## DHRS3 (Dehydrogenase/reductase 3), Sus scrofa

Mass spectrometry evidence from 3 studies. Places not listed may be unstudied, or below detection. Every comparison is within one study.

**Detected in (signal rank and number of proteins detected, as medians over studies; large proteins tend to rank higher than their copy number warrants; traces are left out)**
• kidney	#1700 of 3300 (1 study)
• liver	#2900 of 5600 (1 study)
• anterior pituitary cells	#3300 of 6400 (1 study)